Probable protein phosphatase 2C T23F11.1 (ppm-2), Caenorhabditis elegans

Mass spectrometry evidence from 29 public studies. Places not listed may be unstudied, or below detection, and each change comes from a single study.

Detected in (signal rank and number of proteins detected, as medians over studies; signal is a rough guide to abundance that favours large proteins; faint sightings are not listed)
* whole animal [rank 860 of 4300 (5 studies, 310 to 1200)]
* L4 larva [rank 840 of 3800 (2 studies, 730 to 940)]
* whole organism [rank 880 of 4100 (6 studies, 630 to 1300)]
* whole body [rank 990 of 5100 (8 studies, middle half 880 to 1100)]
* gravid adult [rank 1100 of 3400 (1 study)]
* dauer larva [rank 1100 of 3100 (1 study)]
* young adult [rank 1500 of 5200 (2 studies, 1300 to 1700)]
* larva [rank 1200 of 3300 (1 study)]
* gonad [rank 1200 of 2500 (1 study)]
* embryo [rank 1100 of 1900 (1 study)]
* intestine [rank 1300 of 2100 (1 study)]
* adult worm [rank 1400 of 2100 (1 study)]

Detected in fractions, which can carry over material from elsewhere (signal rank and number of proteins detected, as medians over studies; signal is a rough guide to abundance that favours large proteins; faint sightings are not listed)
* whole-animal lysate, soluble fraction [rank 450 of 4000 (1 study)]
* whole animal, insoluble fraction [rank 920 of 3900 (1 study)]

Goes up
* adult day 5 vs adult day 1, in single whole adult Caenorhabditis elegans worms: 1.8-fold (n=11)
* added Sip1 vs no added chaperone, in insoluble fraction of lysate from non-synchronized hsp-17 deletion Caenorhabditis elegans heated at 37 °C: 5.1-fold (n=4)
* adult day 12 vs adult day 2, both control RNAi, in whole adult Caenorhabditis elegans worms fed E. coli HT115: 2-fold (n=5)

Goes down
* daf-2(e1370) vs wild type, both at day 15 of adulthood, in whole adult C. elegans worms: 1.7-fold (n=4)
* tif-1A RNAi vs control RNAi at adult day 12, in whole adult Caenorhabditis elegans worms fed E. coli HT115: 2.1-fold (n=5)
* ncl-1 RNAi vs control RNAi at adult day 12, in whole adult Caenorhabditis elegans worms fed E. coli HT115: 2-fold (n=5)

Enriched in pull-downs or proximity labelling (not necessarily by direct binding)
* GCN-1 pull-down vs N2 control, in GFP-Trap pull-downs from Caenorhabditis elegans: 4.8-fold (n=3)